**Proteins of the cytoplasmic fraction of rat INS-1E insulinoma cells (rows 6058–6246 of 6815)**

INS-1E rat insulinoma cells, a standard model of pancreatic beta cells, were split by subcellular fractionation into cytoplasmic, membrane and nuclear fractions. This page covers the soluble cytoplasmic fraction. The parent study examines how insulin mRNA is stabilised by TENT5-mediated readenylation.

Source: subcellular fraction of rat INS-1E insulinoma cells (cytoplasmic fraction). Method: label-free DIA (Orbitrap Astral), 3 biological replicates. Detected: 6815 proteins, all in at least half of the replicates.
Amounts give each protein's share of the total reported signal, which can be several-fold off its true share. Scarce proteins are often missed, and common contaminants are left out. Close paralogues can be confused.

Zbtb14 (Zinc finger and BTB domain-containing protein 14) [F1LMU5]: 0.77 ppm; Dhrs11 (Dehydrogenase/reductase SDR family member 11) [G3V978]: 0.77 ppm; Mcph1 (Microcephalin) [D3ZJM7]: 0.77 ppm; Tmem167b (Protein kish) [D3ZSX4]: 0.76 ppm; Rlim (RING-type E3 ubiquitin transferase) [Q4V889]: 0.76 ppm; Birc5 (Baculoviral IAP repeat-containing protein 5) [Q9JHY7]: 0.76 ppm; AABR07022144.1 (TatD DNase domain containing 3) [A0ABK0LZS2]: 0.76 ppm; Abtb1 (Ankyrin repeat and BTB/POZ domain-containing protein 1) [Q5XIU1]: 0.76 ppm; Poc5 (Centrosomal protein POC5) [Q4V891]: 0.76 ppm; Ing3 (Inhibitor of growth protein 3) [Q498T3]: 0.76 ppm; Rnf7 (cullin-RING-type E3 NEDD8 transferase) [D3Z8P1]: 0.76 ppm; Zfp324 (Zinc finger protein 324) [D3ZB44]: 0.76 ppm; Mgrn1 (E3 ubiquitin-protein ligase MGRN1) [Q5XIQ4]: 0.76 ppm, seen in 2 of 3; Amigo2 (Amphoterin-induced protein 2) [A0A0G2JSI9]: 0.76 ppm, seen in 2 of 3; Proser3 (Proline and serine rich 3) [F7ELW7]: 0.76 ppm; Pole4 (DNA polymerase epsilon 4, accessory subunit) [A0ABK0L8D4]: 0.76 ppm.
Trim36 (Tripartite motif-containing 36) [A0A8I5ZKQ5]: 0.75 ppm; Aldh5a1 (Succinate-semialdehyde dehydrogenase, mitochondrial) [A0A8I5ZLJ2]: 0.75 ppm, seen in 2 of 3; Alg13 (UDP-N-acetylglucosamine transferase subunit ALG13) [A0A0G2K6U8]: 0.75 ppm; Mier3 (MIER family member 3) [D3ZE77]: 0.75 ppm; Ncstn (Nicastrin) [Q8CGU6]: 0.75 ppm; Atrip (ATR interacting protein) [D4A4M3]: 0.75 ppm; Adam10 (Disintegrin and metalloproteinase domain-containing protein 10) [Q10743]: 0.75 ppm, seen in 2 of 3; Irf2 (Interferon regulatory factor 2) [A0ABK0LZR7]: 0.75 ppm; Ttc7a (Tetratricopeptide repeat domain 7A) [A0A0G2JX01]: 0.75 ppm; Pdzk1ip1 (PDZK1-interacting protein 1) [Q923S2]: 0.75 ppm; Tubd1 (Tubulin delta chain) [A0A0G2K6I6]: 0.74 ppm; Fam13a (Family with sequence similarity 13, member A) [A0ABK0LGK6]: 0.74 ppm, seen in 2 of 3; Aggf1 (Angiogenic factor with G patch and FHA domains 1) [A0A0G2K295]: 0.74 ppm; Dennd6b (DENN domain containing 6B) [D3ZAE3]: 0.74 ppm; Gfer (FAD-linked sulfhydryl oxidase ALR) [Q63042]: 0.74 ppm; Aloxe3 (Hydroperoxide isomerase ALOXE3) [D3ZKX9]: 0.74 ppm.
Eeig2 (EEIG family member 2) [A0A0G2JVH9]: 0.74 ppm; Ankrd9 (Ankyrin repeat domain-containing protein 9) [Q6P755]: 0.74 ppm; Pbx2 (PBX homeobox 2) [A0ABZ3NN70]: 0.74 ppm; Barhl1 (BarH-like 1 homeobox protein) [P63156]: 0.74 ppm; Nop9 (NOP9 nucleolar protein) [D3ZKI9]: 0.74 ppm; Tmem132a (Transmembrane protein 132A) [G3V963]: 0.74 ppm; Sp2 (Sp2 transcription factor) [A0ABK0LHR3]: 0.73 ppm; Usp31 (ubiquitinyl hydrolase 1) [D3ZU27]: 0.73 ppm; Znhit1 (Zinc finger, HIT-type containing 1) [D3ZNG9]: 0.73 ppm; Rasgrp2 (RAS guanyl-releasing protein 2) [P0C643]: 0.73 ppm; Dennd4a (DENN domain containing 4A) [D4A518]: 0.73 ppm; Rsph9 (Radial spoke head protein 9 homolog) [A0A0G2KAI9]: 0.73 ppm; Cystm1 (Cysteine-rich and transmembrane domain-containing protein 1) [A0A8I5ZQ00]: 0.73 ppm, seen in 2 of 3; Ttk (Ttk protein kinase) [A0A0G2K2S5]: 0.73 ppm; Parp14 (Poly [ADP-ribose] polymerase) [F1LZ05]: 0.73 ppm; Gramd1a (Protein Aster-A) [Q3KR56]: 0.72 ppm, seen in 2 of 3.
Acot2 (Acyl-coenzyme A thioesterase 2, mitochondrial) [O55171]: 0.72 ppm, seen in 2 of 3; Tedc1 (Tubulin epsilon and delta complex 1) [A0A8I5ZZB2]: 0.72 ppm; Msantd4 (Myb/SANT-like DNA-binding domain-containing protein 4) [Q501L3]: 0.72 ppm; Prickle2 (Prickle-like protein 2) [A6IBC5]: 0.72 ppm; Ube2j1 (Ubiquitin-conjugating enzyme E2, J1) [A0A096MKH4]: 0.72 ppm, seen in 2 of 3; Leng1 (Leukocyte receptor cluster member 1) [D3ZER8]: 0.72 ppm; Ogfrl1 (Opioid growth factor receptor-like protein 1) [Q4KLH3]: 0.71 ppm; Chic1 (Cysteine-rich hydrophobic domain 1) [A0A8I5ZL82]: 0.71 ppm; Tmem100 (Transmembrane protein 100) [Q569C0]: 0.71 ppm; Zfr2 (Zinc finger RNA binding protein 2) [A0A8I5Y1D0]: 0.71 ppm; Kbtbd8 (Kelch repeat and BTB domain-containing protein 8) [B1H285]: 0.71 ppm; Cpox (Oxygen-dependent coproporphyrinogen-III oxidase, mitochondrial) [Q3B7D0]: 0.71 ppm, seen in 2 of 3; Psrc1 (Proline/serine-rich coiled-coil protein 1) [Q3KR66]: 0.71 ppm; Ttyh2 (Protein tweety homolog) [D4A4P8]: 0.7 ppm; Nol4l (Nucleolar protein 4-like) [A0ABK0LMK3]: 0.7 ppm; Pias1 (Protein inhibitor of activated STAT, 1) [A0A8I6AIY4]: 0.7 ppm.
Ergic3 (Endoplasmic reticulum-Golgi intermediate compartment protein) [A0A8I5ZPQ1]: 0.7 ppm, seen in 2 of 3; Ago4 (Protein argonaute-4) [F1LUQ5]: 0.7 ppm; Ablim3 (Actin binding LIM protein family, member 3) [A0ABK0LG63]: 0.7 ppm, seen in 2 of 3; 4933427D14Rikl (RIKEN cDNA 4933427D14 gene like) [A0ABK0M017]: 0.7 ppm; Rad51d (Ring finger and FYVE-like domain containing E3 ubiquitin protein ligase) [A0A8L2Q4J8]: 0.7 ppm; Stx4 (Syntaxin 4) [A0A8I5ZKM3]: 0.7 ppm; Slc7a4 (Solute carrier family 7, member 4) [B5DFJ0]: 0.7 ppm, seen in 2 of 3; Usb1 (U6 snRNA phosphodiesterase 1) [Q5I0I5]: 0.69 ppm; Mex3c (Mex-3 RNA binding family member C) [D4A2R5]: 0.69 ppm; Sh2b3 (SH2B adapter protein 3) [A6J1C7]: 0.69 ppm; Klhl13 (Kelch-like family member 13) [A0A8I6A140]: 0.69 ppm; Prr14 (Proline rich 14) [A0A8I6ACP9]: 0.69 ppm; Glb1l2 (Beta-galactosidase) [A0A8I6AJ82]: 0.69 ppm, seen in 2 of 3; Trerf1 (Transcriptional regulating factor 1) [A0A0G2K2H9]: 0.69 ppm; Ankrd27 (Ankyrin repeat domain 27) [A0A8I5ZNY3]: 0.69 ppm; Shkbp1 (SH3KBP1-binding protein 1) [P0C5J9]: 0.69 ppm.
Trim14 (Trim14 protein) [B2RYH2]: 0.69 ppm, seen in 2 of 3; Arhgap26 (Rho GTPase-activating protein 26) [A0A8I6AAB3]: 0.69 ppm; Cd82 (CD82 antigen) [O70352]: 0.69 ppm; Epb41l5 (Band 4.1-like protein 5) [Q5FVG2]: 0.68 ppm; Frs2 (Fibroblast growth factor receptor substrate 2) [A0A8I6A9E6]: 0.68 ppm; Disp2 (Protein dispatched homolog 2) [D3ZBZ6]: 0.68 ppm, seen in 2 of 3; Rnf168 (E3 ubiquitin-protein ligase RNF168) [B2RYR0]: 0.68 ppm; Etv3 (ETS variant transcription factor 3) [G3V813]: 0.68 ppm; Sumf1 (Formylglycine-generating enzyme) [D4A7I8]: 0.68 ppm; Mettl21a (Protein N-lysine methyltransferase METTL21A) [D4A8Z5]: 0.68 ppm; Zfp579 (Zinc finger protein 579) [A0ABK0LJC4]: 0.68 ppm; Traf4 (TNF receptor-associated factor) [B1WC90]: 0.68 ppm, seen in 2 of 3; Wdr46 (WD repeat domain 46) [A0A8J8XQ12]: 0.68 ppm; Josd2 (Josephin-1) [A0A8I6GJF0]: 0.68 ppm; Abcc4 (ATP binding cassette subfamily C member 4) [A0ABK0LI83]: 0.67 ppm, seen in 2 of 3; Lrch4 (Leucine rich repeats and calponin homology domain containing 4) [E9PSW6]: 0.67 ppm, seen in 2 of 3.
Pi4k2b (Phosphatidylinositol 4-kinase type 2-beta) [Q5XIL2]: 0.67 ppm; Obi1 (ORC ubiquitin ligase 1) [D3ZAB6]: 0.67 ppm; Pip4p2 (Type 2 phosphatidylinositol 4,5-bisphosphate 4-phosphatase) [Q4V888]: 0.67 ppm, seen in 2 of 3; Rab11fip5 (Rab11 family-interacting protein 5) [A0A0G2K1W1]: 0.67 ppm; Stk40 (Serine/threonine-protein kinase 40) [Q7TNL4]: 0.67 ppm, seen in 2 of 3; Mt1 (Metallothionein-1) [P02803]: 0.66 ppm; Kansl2 (KAT8 regulatory NSL complex subunit 2) [Q6AY70]: 0.66 ppm; Ift70a2 (Intraflagellar transport protein 70A2) [Q4QQS2]: 0.66 ppm, seen in 2 of 3; Rad51c (DNA repair protein RAD51 homolog 3) [A0ABK0LNV9]: 0.66 ppm; Nova1 (NOVA alternative splicing regulator 1) [A0A0G2JVE8]: 0.66 ppm; Tspoap1 (TSPO associated protein 1) [A0A8I6ALP9]: 0.66 ppm; Rell1 (RELT-like 1) [A0A8I6AI49]: 0.66 ppm, seen in 2 of 3; Zfp180 (Zinc finger protein 180) [A0A8I5ZTC7]: 0.66 ppm; Myrf (Myelin regulatory factor) [A0A8I6AIU7]: 0.66 ppm, seen in 2 of 3; Snx11 (Sorting nexin 11) [D4A3W4]: 0.66 ppm; Fbln1 (Fibulin-1) [D3ZQ25]: 0.66 ppm, seen in 2 of 3.
Ocln (Occludin) [Q6P6T5]: 0.65 ppm, seen in 2 of 3; Kics2 (KICSTOR subunit 2) [D3ZH50]: 0.65 ppm; Zcchc12 (Zinc finger CCHC domain-containing protein 12) [Q5HZA3]: 0.65 ppm, seen in 2 of 3; Fbxl19 (F-box and leucine-rich repeat protein 19) [A0A0G2KB30]: 0.65 ppm; Ghr (Growth hormone receptor) [P16310]: 0.65 ppm, seen in 2 of 3; Mtus1 (Growth factor inhibitor) [B1A2U8]: 0.65 ppm; Zcchc4 (rRNA N(6)-adenosine-methyltransferase ZCCHC4) [D3ZV31]: 0.64 ppm; Epha1 (Ephrin type-A receptor 1) [D3ZDH4]: 0.64 ppm; Zmynd19 (Zinc finger MYND domain-containing protein 19) [Q7TSV3]: 0.64 ppm; Samd1 (Sterile alpha motif domain containing 1) [A0A8I6AKG2]: 0.64 ppm; Pnrc1 (Proline-rich nuclear receptor coactivator 1) [R9PXT3]: 0.64 ppm, seen in 2 of 3; F11r (Junctional adhesion molecule A) [Q9JHY1]: 0.64 ppm; Fancb (FA complementation group B) [A0ABK0M142]: 0.64 ppm; Jade1 (Protein Jade-1) [A0A8I6AB02]: 0.64 ppm; Eif2ak1 (Eukaryotic translation initiation factor 2-alpha kinase 1) [A0A8I6G5F3]: 0.63 ppm; Cpa2 (Carboxypeptidase A4) [A0A8I6GF15]: 0.63 ppm, seen in 2 of 3.
Sac3d1 (SAC3 domain containing 1) [D3ZT97]: 0.63 ppm; Xylt1 (Xylosyltransferase 1) [A0A0G2K6K1]: 0.63 ppm, seen in 2 of 3; Hunk (Hormonally up-regulated neu tumor-associated kinase) [A0A8I5ZV60]: 0.63 ppm; Wwp2 (E3 ubiquitin-protein ligase) [A0ABK0LVG9]: 0.63 ppm; Plppr4 (Phospholipid phosphatase related 4) [A0A8I6A0S8]: 0.63 ppm; Lmx1b (LIM homeobox transcription factor 1-beta) [G3V877]: 0.63 ppm; Plekhb2 (Pleckstrin homology domain containing B2) [A0A8I6AN59]: 0.62 ppm, seen in 2 of 3; Tmem106b (Transmembrane protein 106B) [Q6AYA5]: 0.62 ppm; Slc38a1 (Sodium-coupled neutral amino acid symporter 1) [Q9JM15]: 0.62 ppm, seen in 2 of 3; ENSRNOG00000070264 (MIER family member 2) [A0A0G2JT20]: 0.62 ppm; Casp8 (Caspase-8) [Q9JHX4]: 0.62 ppm; Fbxo46 (F-box only protein 46) [Q4KLY2]: 0.62 ppm; Slf1 (SMC5-SMC6 complex localization factor 1) [A0ABK0LDP5]: 0.62 ppm, seen in 2 of 3; Btbd10 (BTB domain containing 10) [A0A8I6A2B2]: 0.62 ppm; Mcrip2 (MAPK regulated co-repressor interacting protein 2) [A0A8I6A8M7]: 0.62 ppm; Ska1 (SKA complex subunit 1) [B0BN28]: 0.62 ppm.
B4gat1 (Beta-1,4-glucuronyltransferase 1) [D3ZHA1]: 0.61 ppm, seen in 2 of 3; Nsl1 (NSL1 component of MIS12 kinetochore complex) [A0A8I5ZLI9]: 0.61 ppm; Trmt44 (tRNA (uracil-O(2)-)-methyltransferase) [D3ZS79]: 0.61 ppm; Dqx1 (DEAQ box RNA-dependent ATPase 1) [A0ABK0LC52]: 0.61 ppm; Gsta6 (Glutathione S-transferase A6) [Q6AXY0]: 0.61 ppm; Lin37 (Lin-37 DREAM MuvB core complex component) [D4A503]: 0.61 ppm; Dtl (Denticleless E3 ubiquitin protein ligase homolog) [D3ZER4]: 0.6 ppm; Rnf130 (E3 ubiquitin-protein ligase RNF130) [M0R971]: 0.6 ppm, seen in 2 of 3; Sh3bp4 (SH3 domain-binding protein 4) [Q9JJS5]: 0.6 ppm; Sesn3 (Sestrin 3) [A0ABK0LZQ4]: 0.6 ppm; Fes (Tyrosine-protein kinase) [D4A584]: 0.6 ppm; Slc30a1 (Proton-coupled zinc antiporter SLC30A1) [Q62720]: 0.6 ppm, seen in 2 of 3; Kiaa0586 (KIAA0586 homolog) [A0ABK0LQH8]: 0.6 ppm; Slc6a8 (Sodium- and chloride-dependent creatine transporter 1) [P28570]: 0.59 ppm, seen in 2 of 3; Gfra1 (GDNF family receptor alpha-1) [Q62997]: 0.59 ppm; Zfand3 (AN1-type zinc finger protein 3) [Q5U2M7]: 0.59 ppm.
Clip3 (CAP-GLY domain containing linker protein 3) [M0R4N9]: 0.59 ppm; Wdr24 (GATOR2 complex protein WDR24) [A0A8I6AND7]: 0.59 ppm; Rin3 (Ras and Rab interactor 3) [D3ZFZ0]: 0.59 ppm; Tcf19 (Transcription factor 19) [Q566R6]: 0.59 ppm; Pde8a (Phosphodiesterase) [Q76KC6]: 0.59 ppm, seen in 2 of 3; Fbrs (Fibrosin) [A0A8I6AD14]: 0.59 ppm; Rhod (Ras homolog family member D) [D4ADM8]: 0.58 ppm; Tcf3 (Transcription factor E2-alpha) [A0A0G2K030]: 0.58 ppm, seen in 2 of 3; Topbp1 (DNA topoisomerase II binding protein 1) [A0A8I6GM39]: 0.58 ppm, seen in 2 of 3; Zcchc18 (Zinc finger, CCHC domain containing 18) [A0A8I6AJH1]: 0.58 ppm; Zc3h12b (Zinc finger CCCH-type containing 12B) [D4ACQ4]: 0.58 ppm; Ung (Uracil-DNA glycosylase) [A0A8J8YLI4]: 0.58 ppm; LOC103693502 (Zinc finger protein 431-like) [A0A8I6ALP4]: 0.58 ppm, seen in 2 of 3; Rab8b (Ras-related protein Rab-8B) [P70550]: 0.58 ppm; B4galt1 (Beta-1,4-galactosyltransferase) [G3V722]: 0.58 ppm; Znf335 (Zinc finger protein 335) [G3V893]: 0.58 ppm.
Invs (Inversin) [A0ABK0LN11]: 0.57 ppm; Pde7b (Phosphodiesterase) [Q8VIE4]: 0.57 ppm; Zfp748 (Zinc finger protein 748) [M0RD67]: 0.57 ppm, seen in 2 of 3; Ss18l1 (Calcium-responsive transcription coactivator) [Q91XJ0]: 0.57 ppm; Thoc7 (THO complex subunit 7) [A0A8I6ABD9]: 0.57 ppm; Dusp16 (Dual specificity phosphatase 16) [D4A3W6]: 0.57 ppm; Fut11 (GDP-fucose protein O-fucosyltransferase 4) [Q68FV3]: 0.57 ppm, seen in 2 of 3; Tmem134 (Transmembrane protein 134) [D3ZF56]: 0.57 ppm, seen in 2 of 3; Tmem143 (Transmembrane protein 143) [A0A8I6AKM8]: 0.56 ppm, seen in 2 of 3; Foxj2 (Forkhead box J2) [A0A0G2JW18]: 0.56 ppm; Cdkn2aipnl (CDKN2AIP N-terminal-like protein) [Q5RK03]: 0.56 ppm, seen in 2 of 3; Znf780b (Zinc finger protein 60-like) [A0A8I6ARQ8]: 0.56 ppm, seen in 2 of 3; Prxl2c (Peroxiredoxin like 2C) [A0A8I6G5D2]: 0.56 ppm.